== FAM53C, Protein FAM53C in Homo sapiens [Q9NYF3] ==

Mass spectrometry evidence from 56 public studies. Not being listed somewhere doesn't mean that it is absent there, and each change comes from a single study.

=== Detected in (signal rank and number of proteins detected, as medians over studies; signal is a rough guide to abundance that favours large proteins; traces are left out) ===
- A1847 cells; rank 2400 of 4400 (1 study)
- HEK293T cells; rank 4000 of 7200 (2 studies, 3300 to 4600)
- HEK293 cells; rank 4500 of 8700 (5 studies, 1700 to 6000)
- HMC3 cells; rank 4400 of 8200 (1 study)
- Flp-In 293 cells; rank 4600 of 7700 (1 study)
- iPSC-derived neurons; rank 4400 of 6600 (1 study)
- iPSC-derived retinal pigment epithelium; rank 4800 of 7600 (1 study)
- HT-29 cells; rank 4900 of 7500 (1 study)
- PANC-1 cells; rank 5000 of 7800 (1 study)
- T-REx-293 cells; rank 5500 of 8900 (1 study)
- HEK293 Flp-In cells; rank 5400 of 8400 (1 study)
- D283 Med cells; rank 5800 of 9600 (1 study)
- HAP1 cells; rank 5300 of 7600 (1 study)
- lymphoma cell lines; rank 6200 of 9100 (1 study)

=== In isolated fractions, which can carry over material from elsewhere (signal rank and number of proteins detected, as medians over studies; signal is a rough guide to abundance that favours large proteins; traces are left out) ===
- SW480 cells, culture medium; rank 1100 of 5100 (1 study)

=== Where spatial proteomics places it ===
- cytosol; HEK293 cells

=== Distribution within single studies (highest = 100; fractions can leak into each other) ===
- haematopoietic and lymphoid cancer cell lines 100, thyroid cancer cells 71, bone cancer cell lines 63, pleura cancer cell lines 47, down to central nervous system cancer cell lines 33
- BT-549 cells 100, HCC1187 cells 74, HCC1937 cells 72, LCC2 cells 66, down to SK-BR-3 cells 49
- BT-549 cells 100, HCC1937 cells 72, MDA-MB-468 cells 64, HCC2157 cells 58, down to SUM185PE cells 51
- HPB-ALL cells 100, COG-LL-356h cells 70, NALL-1 cells 65, Kasumi-9 cells 64, down to MOLT-13 cells 33
- PH5CM-LTb1 cells 100, SNU-387 cells 79, Huh7 cells 57, PH5CH cells 48, down to Hep3B cells 17
- fractions of MDA-MB-231 cells: large extracellular vesicles 100, small extracellular vesicles 14, motile vesicles 3, blebbisomes 1

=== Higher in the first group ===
- human HCT116 cells with auxin-inducible degron-tagged UPF1 | auxin-induced UPF1 depletion (24 h) vs DMSO | 1.6-fold (n=4)
- human HEK293 wild-type cells | hypoxia (1% O2, 1 week) vs normoxia (21% O2) | 2.9-fold (n=3)
- human HEK293T cells | chronic heat stress 39 °C for 1 day vs 37 °C, wild type | 1.6-fold (n=3)
- human HEK293T cells | MG132 vs DMSO in complete medium | 1.9-fold (n=4)
- human HEK293T cells | MG132 vs DMSO in cysteine-free medium | 1.5-fold (n=4)
- human HepG2 hepatoma cells | acetaminophen plus interleukin-6 vs interleukin-6 alone | 2.6-fold (n=3)
- human HepG2 hepatoma cells | acetaminophen vs DMSO vehicle | 3-fold (n=3)
- human HT-1080 fibrosarcoma cells | elesclomol with CuCl2 vs vehicle (DMSO) | 2.7-fold (n=3)
- proliferative early-passage human IMR90 lung fibroblasts | hydrogen peroxide (2 h, lysed 24 h later) vs untreated | 2-fold (n=3)
- H9 human embryonic stem cells differentiating into induced neurons by NGN2 induction | day 4 vs day 0 of neuronal differentiation | 1.3-fold (n=2)
- H9 human embryonic stem cells differentiating into induced neurons by NGN2 induction | day 6 vs day 0 of neuronal differentiation | 1.6-fold (n=2)
- H9 human embryonic stem cells differentiating into induced neurons by NGN2 induction | day 8 vs day 0 of neuronal differentiation | 1.8-fold (n=2)
- H9 human embryonic stem cells differentiating into induced neurons by NGN2 induction | day 10 vs day 0 of neuronal differentiation | 1.7-fold (n=2)
- H9 human embryonic stem cells differentiating into induced neurons by NGN2 induction | day 12 vs day 0 of neuronal differentiation | 1.7-fold (n=2)
- human JMSU1 bladder cancer cells | erdafitinib-resistant vs parental | 2.3-fold (n=3)
- human U251 glioblastoma cells under continuous temozolomide treatment | temozolomide for 6 days vs untreated | 3.5-fold (n=5)

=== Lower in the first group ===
- human HMC3 microglial cells | narciclasine (24 h) vs DMSO | 1.9-fold (n=3)
- proliferative early-passage human IMR90 lung fibroblasts | Inflachromene (5 days) vs untreated | 7.4-fold (n=3)
- human SH-SY5Y neuroblastoma cells | FT671 vs DMSO, undifferentiated | 1.6-fold (n=3)

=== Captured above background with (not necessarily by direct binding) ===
- co-immunoprecipitations from human A549-ACE2 cells | anti-SND1 pull-down vs IgG, uninfected cells | 2.7-fold (n=2)
- co-immunoprecipitations from human A549-ACE2 cells | anti-SND1 pull-down vs IgG, SARS-CoV-2 infected cells | 2.7-fold (n=2)
- anti-GFP pull-downs from human HEK293T cells transiently expressing GFP-fusion proteins | GFP-TRIB3 pull-down vs GFP alone | 13-fold (n=3)
- anti-GFP pull-downs from human HEK293T cells transiently expressing GFP-fusion proteins | GFP-TRIB3 N-terminal deletion pull-down vs GFP alone | 11-fold (n=3)
- anti-GFP pull-downs from human HEK293T cells transiently expressing GFP-fusion proteins | GFP-TRIB3 C-terminal deletion pull-down vs GFP alone | 16-fold (n=3)

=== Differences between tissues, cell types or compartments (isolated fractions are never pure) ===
- extracellular vesicles from human MDA-MB-231 breast cancer cells | MoVes vs small EVs | 3.8-fold lower (n=3)
- serum-free conditioned medium of human MRC5 lung fibroblasts | extracellular vesicle fraction vs soluble factor fraction | 8.7-fold lower (n=5)

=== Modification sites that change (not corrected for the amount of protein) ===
- S122 phosphorylation (Q9NYF3): FACS-sorted erythroid cells from in vitro differentiation of human CD34+ hematopoietic stem and progenitor cells | orthochromatic stage vs polychromatophilic stage | 2.8-fold higher (n=4)
- S122 phosphorylation (Q9NYF3): human HMEC-1 microvascular endothelial cells | cardiac progenitor cell EVs (30 min) vs PBS | 1.8-fold lower (n=3)
- S122 phosphorylation (Q9NYF3): human OVCAR5 ovarian cancer cells | cisplatin for 24 h vs untreated, V5 control cells | 2-fold lower (n=4)
- S122 phosphorylation (Q9NYF3): human OVCAR5 ovarian cancer cells | cisplatin for 24 h vs untreated, V5-CT45 cells | 2.4-fold lower (n=4)
- S122 phosphorylation (Q9NYF3): human pancreatic islets from an organ donor | GLP-1 (100 nM) vs buffer with 10 mM glucose | 2.7-fold lower (n=4)
- S122 phosphorylation (Q9NYF3): human RPE1 epithelial cells | DYRK1B-SFB overexpression (doxycycline, 36 h) vs DYRK1B control line | 1.5-fold higher (n=2)
- S122 phosphorylation (Q9NYF3): human SW-480 colorectal adenocarcinoma cells | LB-100 (4 µM, 12 h) vs untreated | 2.5-fold higher (n=4)
- S122 phosphorylation (Q9NYF3): human SW837 colorectal cancer cells | MRTX1257 (72 h) vs DMSO | 1.3-fold lower (n=4)
- S122 phosphorylation (Q9NYF3): human U251 glioblastoma cells carrying doxycycline-inducible shRNA | DYRK1A knockdown (doxycycline 72 h) vs same cells without doxycycline | 2.2-fold lower (n=4)
- S150 phosphorylation (Q9NYF3): human hepatocellular carcinoma cells, phosphopeptide-enriched | glucagon vs vehicle | quantified only in glucagon (n=4)
- S162 phosphorylation (Q9NYF3): human NCI-H358 lung cancer cells | MRTX1257 (24 h) vs DMSO | 1.5-fold lower (n=4)
- S162 phosphorylation (Q9NYF3): human pancreatic ductal adenocarcinoma cells | copanlisib plus subasumstat (24 h) vs vehicle control (24 h) | 1.7-fold lower (n=3)
- S162 phosphorylation (Q9NYF3): human retinal pigment epithelial cells | okadaic acid vs untreated | 1.4-fold lower (n=3)
- S162 phosphorylation (Q9NYF3): human SW-480 colorectal adenocarcinoma cells | LB-100 (4 µM, 12 h) vs untreated | 2-fold higher (n=4)
- S162 phosphorylation (Q9NYF3): human SW837 colorectal cancer cells | MRTX1257 (24 h) vs DMSO | 1.3-fold lower (n=4)
- S232 phosphorylation (Q9NYF3): FACS-sorted erythroid cells from in vitro differentiation of human CD34+ hematopoietic stem and progenitor cells | orthochromatic stage vs polychromatophilic stage | 2.1-fold higher (n=4)
- S232 phosphorylation (Q9NYF3): human hepatocellular carcinoma cells, phosphopeptide-enriched | glucagon vs vehicle | 5.6-fold higher (n=4)
- S232 phosphorylation (Q9NYF3): human foreskin fibroblast HFF-1 cells | monkeypox virus infection (24 h) vs mock | 3-fold lower (n=5)
- S232 phosphorylation (Q9NYF3): human RPE1 epithelial cells | DYRK1B-SFB overexpression (doxycycline, 36 h) vs DYRK1B control line | 1.4-fold higher (n=2)
- S232 and/or S234 phosphorylation (Q9NYF3): human 59M ovarian cancer cells | CT45 siRNA vs control siRNA, untreated | 1.8-fold higher (n=4)
- S232 and/or S234 phosphorylation (Q9NYF3): human U251 glioblastoma cells | 10 µM L41 (72 h) vs untreated | 1.8-fold lower (n=4)
- S234 phosphorylation (Q9NYF3): FACS-sorted erythroid cells from in vitro differentiation of human CD34+ hematopoietic stem and progenitor cells | orthochromatic stage vs polychromatophilic stage | 2.1-fold higher (n=4)
- S234 phosphorylation (Q9NYF3): human RPE-1 retinal pigment epithelial cells | DYRK1A(WT)-SFB overexpression vs parental | 1.3-fold higher (n=4)
- S234 phosphorylation (Q9NYF3): human RPE-1 retinal pigment epithelial cells | kinase-dead DYRK1A(K188R)-SFB vs wild-type DYRK1A-SFB overexpression | 1.5-fold lower (n=4)
- S250 and/or S251 phosphorylation (Q9NYF3): human Jurkat T cells | activation for 6 h vs unstimulated | 1.5-fold higher (n=3)
- S251 phosphorylation (Q9NYF3): human PANC-1 pancreatic carcinoma cells | vvDD-IL2 vaccinia virus infection vs mock | 1.3-fold lower (n=4)
- S254 phosphorylation (Q9NYF3): human SW-480 colorectal adenocarcinoma cells | LB-100 (4 µM, 12 h) vs untreated | 2.2-fold higher (n=4)
- S255 phosphorylation (Q9NYF3): human MIA PaCa-2 cells | 10% serum (10 min) vs untreated | 14-fold lower (n=4)
- S255 phosphorylation (Q9NYF3): human SW-480 colorectal adenocarcinoma cells | LB-100 (4 µM, 12 h) vs untreated | 1.9-fold lower (n=4)
- S273 phosphorylation (Q9NYF3): human cardiac myocytes (HCM) in culture | 10% serum (10 min) vs untreated | 1.6-fold lower (n=4)
- S273 phosphorylation (Q9NYF3): human DLD-1 cells | 10% serum (10 min) vs untreated | 1.5-fold lower (n=4)
- S273 phosphorylation (Q9NYF3): human MIA PaCa-2 pancreatic cancer cells | MRTX1257 (24 h) vs DMSO | 1.4-fold higher (n=4)
- S273 phosphorylation (Q9NYF3): differentiated human SGBS adipocytes at day 12 | 2 µM rosiglitazone vs solvent control | 1.6-fold lower (n=4)
- S299 phosphorylation (Q9NYF3): human cardiac myocytes (HCM) in culture | 10% serum (10 min) vs untreated | 2.5-fold lower (n=4)
- S299 phosphorylation (Q9NYF3): human ML-1 cells | 10% serum (10 min) vs untreated | 2.6-fold lower (n=4)
- S299 phosphorylation (Q9NYF3): human SH-SY5Y neuroblastoma cells, serum-starved for 4 h | IGF-1 (10 nM, 15 min) vs unstimulated | 2.7-fold higher (n=6)
- S299 phosphorylation (Q9NYF3): human skin-derived mast cells cultured from skin | SCF (30 min) vs untreated | 2.1-fold lower (n=3)
- S299 phosphorylation (Q9NYF3): human skin-derived mast cells cultured from foreskin tissue | SCF (30 min) vs untreated | 2.1-fold lower (n=3)
- S299 phosphorylation (Q9NYF3): human SW837 colorectal cancer cells | MRTX1257 (72 h) vs DMSO | 1.4-fold lower (n=4)